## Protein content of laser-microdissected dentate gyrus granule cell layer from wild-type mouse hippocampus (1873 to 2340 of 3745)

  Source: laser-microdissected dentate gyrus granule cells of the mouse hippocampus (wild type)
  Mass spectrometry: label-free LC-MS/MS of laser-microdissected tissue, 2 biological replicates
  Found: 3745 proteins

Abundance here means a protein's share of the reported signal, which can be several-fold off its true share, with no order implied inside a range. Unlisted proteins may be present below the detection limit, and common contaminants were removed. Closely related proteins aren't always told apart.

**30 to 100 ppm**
Gene	Description
Abce1	ATP-binding cassette sub-family E member 1
Abcf2	ATP-binding cassette sub-family F member 2
Abhd16a	Phosphatidylserine lipase ABHD16A
Abhd4	(Lyso)-N-acylphosphatidylethanolamine lipase
Ablim1	Actin-binding LIM protein 1
Acadvl	Very long-chain specific acyl-CoA dehydrogenase, mitochondrial
Actn2	Alpha-actinin-2
Adam11	Disintegrin and metalloproteinase domain-containing protein 11
Adam23	Disintegrin and metalloproteinase domain-containing protein 23
Adgrb1	Adhesion G protein-coupled receptor B1
Adnp	Activity-dependent neuroprotector homeobox protein
Afg3l2	Mitochondrial inner membrane m-AAA protease component AFG3L2
Aifm1	Apoptosis-inducing factor 1, mitochondrial
Akap8l	A-kinase anchor protein 8-like
Akap9	A-kinase anchor protein 9
Akt3	RAC-gamma serine/threonine-protein kinase
Aldh4a1	Delta-1-pyrroline-5-carboxylate dehydrogenase, mitochondrial
Ampd2	AMP deaminase 2
Ankib1	Ankyrin repeat and IBR domain-containing protein 1
Ap1s1	AP-1 complex subunit sigma-1A
Aplp1	Amyloid beta precursor like protein 1
Aprt	Adenine phosphoribosyltransferase
Arfgef3	Brefeldin A-inhibited guanine nucleotide-exchange protein 3
Arhgap39	Rho GTPase-activating protein 39
Arhgef12	Rho guanine nucleotide exchange factor 12
Arhgef7	Rho guanine nucleotide exchange factor 7
Arl1	ADP-ribosylation factor-like protein 1
Armc1	Armadillo repeat-containing protein 1
Armc10	Armadillo repeat-containing protein 10
Arrb1	Beta-arrestin-1
Asns	Asparagine synthetase [glutamine-hydrolyzing]
Atad1	Outer mitochondrial transmembrane helix translocase
Atad3a	ATPase family AAA domain-containing protein 3A
Atl2	Atlastin-2
Atp1b3	Sodium/potassium-transporting ATPase subunit beta-3
Bag5	BAG family molecular chaperone regulator 5
Bcap31	B-cell receptor-associated protein 31
Bcas1	Breast carcinoma-amplified sequence 1 homolog
Bcl7a	B-cell CLL/lymphoma 7 protein family member A
Bod1l	Biorientation of chromosomes in cell division protein 1-like 1
Bola2	BolA-like protein 2
Brd4	Bromodomain-containing protein 4
Bud31	Protein BUD31 homolog
Cacna2d3	Voltage-dependent calcium channel subunit alpha-2/delta-3
Cacng8	Voltage-dependent calcium channel gamma-8 subunit
Cadm4	Cell adhesion molecule 4
Camkk1	Calcium/calmodulin-dependent protein kinase kinase 1
Capns1	Calpain small subunit 1
Capza1	F-actin-capping protein subunit alpha-1
Caskin1	Caskin-1
Ccny	Cyclin-Y
Cdc40	Pre-mRNA-processing factor 17
Cdkn1b	Cyclin-dependent kinase inhibitor 1B
Champ1	Chromosome alignment-maintaining phosphoprotein 1
Chd5	Chromodomain-helicase-DNA-binding protein 5
Cherp	Calcium homeostasis endoplasmic reticulum protein
Chp1	Calcineurin B homologous protein 1
Cisd2	CDGSH iron-sulfur domain-containing protein 2
Ckm	Creatine kinase M-type
Cldn11	Claudin-11
Clns1a	Methylosome subunit pICln
Clpp	ATP-dependent Clp protease proteolytic subunit, mitochondrial
Cluh	Clustered mitochondria protein homolog
Clvs1	Clavesin-1
Cntnap1	Contactin-associated protein 1
Cog7	Conserved oligomeric Golgi complex subunit 7
Commd9	COMM domain-containing protein 9
Comt	Catechol O-methyltransferase
Comtd1	Catechol O-methyltransferase domain-containing protein 1
Copg2	Coatomer subunit gamma-2
Coro7	Coronin-7
Cox6b1	Cytochrome c oxidase subunit 6B1
Cpd	Carboxypeptidase D
Cpsf1	Cleavage and polyadenylation specificity factor subunit 1
Cpt1c	Palmitoyl thioesterase CPT1C
Creld1	Protein disulfide isomerase Creld1
Crkl	Crk-like protein
Cryl1	Lambda-crystallin homolog
Cstf3	Cleavage stimulation factor subunit 3
Ctnnd2	Catenin delta-2
Ctsa	Lysosomal protective protein
Cttnbp2	Cortactin-binding protein 2
Cul1	Cullin-1
Cutc	Copper homeostasis protein cutC homolog
Cyp46a1	Cholesterol 24-hydroxylase
Dad1	Dolichyl-diphosphooligosaccharide--protein glycosyltransferase subunit DAD1
Dclk2	Serine/threonine-protein kinase DCLK2
Dctn3	Dynactin subunit 3
Dcun1d1	DCN1-like protein 1
Ddah2	Putative hydrolase DDAH2
Ddi2	Protein DDI1 homolog 2
Ddt	D-dopachrome decarboxylase
Ddx19a	ATP-dependent RNA helicase DDX19A
Decr1	2,4-dienoyl-CoA reductase [(3E)-enoyl-CoA-producing], mitochondrial
Denr	Density-regulated protein
Dgke	Diacylglycerol kinase epsilon
Dgkh	Diacylglycerol kinase eta
Dhrs1	Dehydrogenase/reductase SDR family member 1
Dhx30	ATP-dependent RNA helicase DHX30
Diaph1	Protein diaphanous homolog 1
Dkc1	H/ACA ribonucleoprotein complex subunit DKC1
Dlg1	Disks large homolog 1
Dmxl1	DmX-like protein 1
Dnaja3	DnaJ homolog subfamily A member 3, mitochondrial
Dpp3	Dipeptidyl peptidase 3
Drc3	Dynein regulatory complex subunit 3
Drg2	Developmentally-regulated GTP-binding protein 2
Dus3l	tRNA-dihydrouridine(47) synthase [NAD(P)(+)]-like
Ebp	3-beta-hydroxysteroid-Delta(8),Delta(7)-isomerase
Ecpas	Proteasome adapter and scaffold protein ECM29
Ehd4	EH domain-containing protein 4
Eif2a	Eukaryotic translation initiation factor 2A
Eif3j1/Eif3j2	Eukaryotic translation initiation factor 3 subunit J-A
Eif4g2	Eukaryotic translation initiation factor 4 gamma 2
Eif5b	Eukaryotic translation initiation factor 5B
Eif6	Eukaryotic translation initiation factor 6
Elp1	Elongator complex protein 1
Elp2	Elongator complex protein 2
Emc1	ER membrane protein complex subunit 1
Emc2	ER membrane protein complex subunit 2
Emc8	ER membrane protein complex subunit 8
Entpd2	Ectonucleoside triphosphate diphosphohydrolase 2
Eny2	Transcription and mRNA export factor ENY2
Ero1a	ERO1-like protein alpha
Farp1	FERM, ARHGEF and pleckstrin domain-containing protein 1
Fbxo22	F-box only protein 22
Fech	Ferrochelatase, mitochondrial
Fermt2	Fermitin family homolog 2
Fgf12/Fgf14	Fibroblast growth factor 12
Fip1l1	Pre-mRNA 3'-end-processing factor FIP1
Fkbp8	Peptidyl-prolyl cis-trans isomerase FKBP8
Foxk1	Forkhead box protein K1
Frrs1l	DOMON domain-containing protein FRRS1L
Ftl1	Ferritin light chain 1
Fuom	Fucose mutarotase
Fxn	Frataxin, mitochondrial
Fyttd1	UAP56-interacting factor
Gabbr1	Gamma-aminobutyric acid type B receptor subunit 1
Gabrb2	Gamma-aminobutyric acid receptor subunit beta-2
Gabrb3	Gamma-aminobutyric acid receptor subunit beta-3
Gabrg2	Gamma-aminobutyric acid receptor subunit gamma-2
Galk2	N-acetylgalactosamine kinase
Gcc2	GRIP and coiled-coil domain-containing protein 2
Gclc	Glutamate--cysteine ligase catalytic subunit
Gcsh	Glycine cleavage system H protein, mitochondrial
Get4	Golgi to ER traffic protein 4 homolog
Gk	Glycerol kinase
Glrx5	Glutaredoxin-related protein 5, mitochondrial
Gna13	Guanine nucleotide-binding protein subunit alpha-13
Gnas	Guanine nucleotide-binding protein G(s) subunit alpha isoforms short
Gng3	Guanine nucleotide-binding protein G(I)/G(S)/G(O) subunit gamma-3
Gosr2	Golgi SNAP receptor complex member 2
Gpc1	Glypican-1
Gpx4	Phospholipid hydroperoxide glutathione peroxidase GPX4
Grcc10	Protein C10
Grin1	Glutamate receptor ionotropic, NMDA 1
Grin2b	Glutamate receptor ionotropic, NMDA 2B
Gspt1	Eukaryotic peptide chain release factor GTP-binding subunit ERF3A
Gss	Glutathione synthetase
Gstm7	Glutathione S-transferase Mu 7
Gtf2f2	General transcription factor IIF subunit 2
Gtpbp1	GTP-binding protein 1
Gucy1b1	Guanylate cyclase soluble subunit beta-1
Guk1	Guanylate kinase
H1-1	Histone H1.1
H1-2	Histone H1.2
Hgs	Hepatocyte growth factor-regulated tyrosine kinase substrate
Hikeshi	Protein Hikeshi
Hip1r	Huntingtin-interacting protein 1-related protein
Hsd17b11	Estradiol 17-beta-dehydrogenase 11
Hsd17b4	Peroxisomal multifunctional enzyme type 2
Htatsf1	17S U2 SnRNP complex component HTATSF1
Htt	Huntingtin
Impact	Protein IMPACT
Inf2	Inverted formin-2
Ipo9	Importin-9
Iqgap2	Ras GTPase-activating-like protein IQGAP2
Irf2bpl	Probable E3 ubiquitin-protein ligase IRF2BPL
Jph1	Junctophilin-1
Jup	Junction plakoglobin
Kdm1a	Lysine-specific histone demethylase 1A
Kif1a	Kinesin-like protein KIF1A
Kif3b	Kinesin-like protein KIF3B
Kif5b	Kinesin-1 heavy chain
Kifbp	KIF-binding protein
Klc2	Kinesin light chain 2
Lamc1	Laminin subunit gamma-1
Lamp1	Lysosome-associated membrane glycoprotein 1
Larp7	La-related protein 7
Lingo1	Leucine-rich repeat and immunoglobulin-like domain-containing nogo receptor-interacting protein 1
Lnpk	Endoplasmic reticulum junction formation protein lunapark
Lrrc7	Leucine-rich repeat-containing protein 7
Lsm12	Protein LSM12
Lsm14a	Protein LSM14 homolog A
Luc7l	Putative RNA-binding protein Luc7-like 1
Ly6h	Lymphocyte antigen 6H
Lypla1	Acyl-protein thioesterase 1
Lyrm4	LYR motif-containing protein 4
Lztfl1	Leucine zipper transcription factor-like protein 1
Maged1	Melanoma-associated antigen D1
Map2k6	Dual specificity mitogen-activated protein kinase kinase 6
Mapk10	Mitogen-activated protein kinase 10
Mark2	Serine/threonine-protein kinase MARK2
Mccc1	Methylcrotonoyl-CoA carboxylase subunit alpha, mitochondrial
Mcee	Methylmalonyl-CoA epimerase, mitochondrial
Mcrip1	Mapk-regulated corepressor-interacting protein 1
Mcts1	Malignant T-cell-amplified sequence 1
Mdp1	Magnesium-dependent phosphatase 1
Med4	Mediator of RNA polymerase II transcription subunit 4
Mef2d	Myocyte-specific enhancer factor 2D
Mff	Mitochondrial fission factor
Mfn2	Mitofusin-2
Mia3	Transport and Golgi organization protein 1 homolog
Mical3	[F-actin]-monooxygenase MICAL3
Micu1	Calcium uptake protein 1, mitochondrial
Mlec	Malectin
Mmut	Methylmalonyl-CoA mutase, mitochondrial
Mogs	Mannosyl-oligosaccharide glucosidase
Mras	Ras-related protein M-Ras
Mrps22	Small ribosomal subunit protein mS22
Mrps23	Small ribosomal subunit protein mS23
Mta3	Metastasis-associated protein MTA3
Mtarc2	Mitochondrial amidoxime reducing component 2
Mtfr1l	Mitochondrial fission regulator 1-like
Mthfd1l	Monofunctional C1-tetrahydrofolate synthase, mitochondrial
Mtx1	Metaxin-1
Myo18a	Unconventional myosin-XVIIIa
Naa50	N-alpha-acetyltransferase 50
Naaa	N-acylethanolamine-hydrolyzing acid amidase
Naga	Alpha-N-acetylgalactosaminidase
Nagk	N-acetyl-D-glucosamine kinase
Nasp	Nuclear autoantigenic sperm protein
Nckipsd	NCK-interacting protein with SH3 domain
Ncor2	Nuclear receptor corepressor 2
Ndel1	Nuclear distribution protein nudE-like 1
Ndufaf4	NADH dehydrogenase [ubiquinone] 1 alpha subcomplex assembly factor 4
Nemf	Ribosome quality control complex subunit NEMF
Nfix	Nuclear factor 1 X-type
Nit2	Omega-amidase NIT2
Nos1	Nitric oxide synthase 1
Nrxn1	Neurexin-1
Nrxn3	Neurexin-3
Ntrk3	NT-3 growth factor receptor
Nudt16l1	Tudor-interacting repair regulator protein
Nudt2	Bis(5'-nucleosyl)-tetraphosphatase [asymmetrical]
Numbl	Numb-like protein
Nup210	Nuclear pore membrane glycoprotein 210
Nup35	Nucleoporin NUP35
Nup37	Nucleoporin Nup37
Nup98	Nuclear pore complex protein Nup98-Nup96
Ogfod1	Prolyl 3-hydroxylase OGFOD1
Osbp	Oxysterol-binding protein 1
Oscp1	Protein OSCP1
Pakap	PALM2-AKAP2 fusion protein
Pam16	Mitochondrial import inner membrane translocase subunit TIM16
Parp1	Poly [ADP-ribose] polymerase 1
Pccb	Propionyl-CoA carboxylase beta chain, mitochondrial
Pcif1	mRNA (2'-O-methyladenosine-N(6)-)-methyltransferase
Pcna	Proliferating cell nuclear antigen
Pcyox1l	Prenylcysteine oxidase 1-like
Pdcd10	Programmed cell death protein 10
Pdcd4	Programmed cell death protein 4
Pdcd6ip	Programmed cell death 6-interacting protein
Pde12	2',5'-phosphodiesterase 12
Pdk2	[Pyruvate dehydrogenase (acetyl-transferring)] kinase isozyme 2, mitochondrial
Pdpk1	3-phosphoinositide-dependent protein kinase 1
Pef1	Peflin
Pfdn5	Prefoldin subunit 5
Phf20l1	PHD finger protein 20-like protein 1
Pi4ka	Phosphatidylinositol 4-kinase alpha
Pick1	PRKCA-binding protein
Pigs	GPI-anchor transamidase component PIGS
Pip4k2a	Phosphatidylinositol 5-phosphate 4-kinase type-2 alpha
Pip4k2c	Phosphatidylinositol 5-phosphate 4-kinase type-2 gamma
Pitpnc1	Cytoplasmic phosphatidylinositol transfer protein 1
Pitpnm1	Membrane-associated phosphatidylinositol transfer protein 1
Plppr4	Phospholipid phosphatase-related protein type 4
Pmm1	Phosphomannomutase 1
Pnp	Purine nucleoside phosphorylase
Poldip3	Polymerase delta-interacting protein 3
Polr2c	DNA-directed RNA polymerase II subunit RPB3
Pomgnt2	Protein O-linked-mannose beta-1,4-N-acetylglucosaminyltransferase 2
Ppie	Peptidyl-prolyl cis-trans isomerase E
Ppil3	Peptidyl-prolyl cis-trans isomerase-like 3
Ppil4	Peptidyl-prolyl cis-trans isomerase-like 4
Ppm1a	Protein phosphatase 1A
Ppm1f	Protein phosphatase 1F
Ppp1r11	E3 ubiquitin-protein ligase PPP1R11
Ppp2r5c	Serine/threonine-protein phosphatase 2A 56 kDa regulatory subunit gamma isoform
Ppp6r3	Serine/threonine-protein phosphatase 6 regulatory subunit 3
Pqbp1	Polyglutamine-binding protein 1
Preb	Guanine nucleotide-exchange factor SEC12
Prepl	Prolyl endopeptidase-like
Prkca	Protein kinase C alpha type
Prmt5	Protein arginine N-methyltransferase 5
Prpf3	U4/U6 small nuclear ribonucleoprotein Prp3
Prpf31	U4/U6 small nuclear ribonucleoprotein Prp31
Prpsap2	Phosphoribosyl pyrophosphate synthase-associated protein 2
Prrc2c	Protein PRRC2C
Prune1	Exopolyphosphatase PRUNE1
Psme2	Proteasome activator complex subunit 2
Ptgr2	Prostaglandin reductase 2
Ptpmt1	Phosphatidylglycerophosphatase and protein-tyrosine phosphatase 1
Ptpra	Receptor-type tyrosine-protein phosphatase alpha
Ptpre	Receptor-type tyrosine-protein phosphatase epsilon
Ptprn2	Receptor-type tyrosine-protein phosphatase N2
Ptprs	Receptor-type tyrosine-protein phosphatase S
Ptrh2	Peptidyl-tRNA hydrolase 2, mitochondrial
Pts	6-pyruvoyl tetrahydrobiopterin synthase
Pzp	Pregnancy zone protein
Qki	KH domain-containing RNA-binding protein QKI
Rab31	Ras-related protein Rab-31
Rab39b	Ras-related protein Rab-39B
Rab6a	Ras-related protein Rab-6A
Rab8a	Ras-related protein Rab-8A
Rab8b	Ras-related protein Rab-8B
Rabep1	Rab GTPase-binding effector protein 1
Rabggta	Geranylgeranyl transferase type-2 subunit alpha
Rad21	Double-strand-break repair protein rad21 homolog
Rae1	mRNA export factor
Rala	Ras-related protein Ral-A
Rap1gap	Rap1 GTPase-activating protein 1
Rasgrf2	Ras-specific guanine nucleotide-releasing factor 2
Rbm10	RNA-binding protein 10
Rbm12	RNA-binding protein 12
Rbm15	RNA-binding protein 15
Rbm22	Pre-mRNA-splicing factor RBM22
Rbm26	RNA-binding protein 26
Rbm4b	RNA-binding protein 4B
Rdh14	Retinol dehydrogenase 14
Reps1	RalBP1-associated Eps domain-containing protein 1
Rgs10	Regulator of G-protein signaling 10
Rhob	Rho-related GTP-binding protein RhoB
Rhog	Rho-related GTP-binding protein RhoG
Rhot1	Mitochondrial Rho GTPase 1
Rmdn3	Regulator of microtubule dynamics protein 3
Rnf14	E3 ubiquitin-protein ligase RNF14
Rnf20	E3 ubiquitin-protein ligase BRE1A
Rogdi	Protein rogdi homolog
Rpl37a	Large ribosomal subunit protein eL43
Rps6ka1	Ribosomal protein S6 kinase alpha-1
Rragc	Ras-related GTP-binding protein C
Sacm1l	Phosphatidylinositol-3-phosphatase SAC1
Sbds	Ribosome maturation protein SBDS
Scaf8	SR-related and CTD-associated factor 8
Scamp3	Secretory carrier-associated membrane protein 3
Scfd1	Sec1 family domain-containing protein 1
Scg3	Secretogranin-3
Scn2a	Sodium channel protein type 2 subunit alpha
Sec16a	Protein transport protein Sec16A
Seh1l	Nucleoporin SEH1
Selenof	Selenoprotein F
Sez6l	Seizure 6-like protein
Sf3b6	Splicing factor 3B subunit 6
Sh3glb1	Endophilin-B1
Skic8	Superkiller complex protein 8
Slc25a23	Mitochondrial adenyl nucleotide antiporter SLC25A23
Slc27a4	Long-chain fatty acid transport protein 4
Slc2a13	Proton myo-inositol cotransporter
Slc30a9	Proton-coupled zinc antiporter SLC30A9, mitochondrial
Slc6a17	Sodium-dependent neutral amino acid transporter SLC6A17
Slk	STE20-like serine/threonine-protein kinase
Smarca4	SWI/SNF-related matrix-associated actin-dependent regulator of chromatin subfamily A member 4
Smndc1	Survival of motor neuron-related-splicing factor 30
Sntb1	Beta-1-syntrophin
Snx2	Sorting nexin-2
Snx27	Sorting nexin-27
Snx4	Sorting nexin-4
Sorl1	Sortilin-related receptor
Specc1	Cytospin-B
Spin1	Spindlin-1
Src	Proto-oncogene tyrosine-protein kinase Src
Srek1	Splicing regulatory glutamine/lysine-rich protein 1
Srpk2	SRSF protein kinase 2
Ssr3	Translocon-associated protein subunit gamma
Stk24	Serine/threonine-protein kinase 24
Stk32c	Serine/threonine-protein kinase 32C
Stoml2	Stomatin-like protein 2, mitochondrial
Strn	Striatin
Strn3	Striatin-3
Strn4	Striatin-4
Stt3a	Dolichyl-diphosphooligosaccharide--protein glycosyltransferase subunit STT3A
Stt3b	Dolichyl-diphosphooligosaccharide--protein glycosyltransferase subunit STT3B
Stub1	E3 ubiquitin-protein ligase CHIP
Stx16	Syntaxin-16
Stx6	Syntaxin-6
Stx7	Syntaxin-7
Sult4a1	Sulfotransferase 4A1
Sun1	SUN domain-containing protein 1
Supt5h	Transcription elongation factor SPT5
Supt6h	Transcription elongation factor SPT6
Sv2c	Synaptic vesicle glycoprotein 2C
Synj2bp	Synaptojanin-2-binding protein
Synpo	Synaptopodin
Synrg	Synergin gamma
Syt17	Synaptotagmin-17
Tars3	Threonine--tRNA ligase 2, cytoplasmic
Tbc1d17	TBC1 domain family member 17
Tbc1d24	TBC1 domain family member 24
Tbl2	Transducin beta-like protein 2
Tbpl1	TATA box-binding protein-like 1
Tcf4	Transcription factor 4
Tex10	Testis-expressed protein 10
Tfam	Transcription factor A, mitochondrial
Tfrc	Transferrin receptor protein 1
Tgoln1/Tgoln2	Trans-Golgi network integral membrane protein 1
Them6	Protein THEM6
Thoc3	THO complex subunit 3
Thoc7	THO complex subunit 7 homolog
Tia1	Cytotoxic granule associated RNA binding protein TIA1
Timm44	Mitochondrial import inner membrane translocase subunit TIM44
Timm50	Mitochondrial import inner membrane translocase subunit TIM50
Timm9	Mitochondrial import inner membrane translocase subunit Tim9
Tiprl	TIP41-like protein
Tm9sf2	Transmembrane 9 superfamily member 2
Tmem11	Transmembrane protein 11, mitochondrial
Tmem30a	Cell cycle control protein 50A
Tmem87a	Transmembrane protein 87A
Tmem9b	Transmembrane protein 9B
Tmod1	Tropomodulin-1
Tmx3	Protein disulfide-isomerase TMX3
Tnfaip8l3	Tumor necrosis factor alpha-induced protein 8-like protein 3
Tnks1bp1	182 kDa tankyrase-1-binding protein
Tnpo3	Transportin-3
Tor1aip1	Torsin-1A-interacting protein 1
Tpd52	Tumor protein D52
Tpm4	Tropomyosin alpha-4 chain
Tpp1	Tripeptidyl-peptidase 1
Tpp2	Tripeptidyl-peptidase 2
Tprg1l	Tumor protein p63-regulated gene 1-like protein
Trappc2	Trafficking protein particle complex subunit 2
Trim3	Tripartite motif-containing protein 3
Trim32	E3 ubiquitin-protein ligase TRIM32
Trim9	E3 ubiquitin-protein ligase TRIM9
Trio	Triple functional domain protein
Trp53i11	Tumor protein p53-inducible protein 11
Tsg101	Tumor susceptibility gene 101 protein
Tusc3	Dolichyl-diphosphooligosaccharide--protein glycosyltransferase subunit TUSC3
Txn2	Thioredoxin, mitochondrial
Uba3	NEDD8-activating enzyme E1 catalytic subunit
Uba5	Ubiquitin-like modifier-activating enzyme 5
Uba6	Ubiquitin-like modifier-activating enzyme 6
Ubl4a	Ubiquitin-like protein 4A
Ubxn7	UBX domain-containing protein 7
Uchl5	Ubiquitin carboxyl-terminal hydrolase isozyme L5
Ufc1	Ubiquitin-fold modifier-conjugating enzyme 1
Umps	Uridine 5'-monophosphate synthase
Usp11	Ubiquitin carboxyl-terminal hydrolase 11
Usp39	Ubiquitin carboxyl-terminal hydrolase 39
Usp46/Usp12	Ubiquitin carboxyl-terminal hydrolase 46
Vcl	Vinculin
Vipas39	Spermatogenesis-defective protein 39 homolog
Vma22	Vacuolar ATPase assembly protein VMA22
Vps29	Vacuolar protein sorting-associated protein 29
Wasf3	Actin-binding protein WASF3
Washc1	WASH complex subunit 1
Wdr13	WD repeat-containing protein 13
Wdr18	WD repeat-containing protein 18
Wdr26	WD repeat-containing protein 26
Wdr5	WD repeat-containing protein 5
Wdr54	WD repeat-containing protein 54
Wdr77	Methylosome protein WDR77
Wrnip1	ATPase WRNIP1
Xpo7	Exportin-7
Ythdf3	YTH domain-containing family protein 3
Zbtb20	Zinc finger and BTB domain-containing protein 20
Zc3h4	Zinc finger CCCH domain-containing protein 4
Zranb2	Zinc finger Ran-binding domain-containing protein 2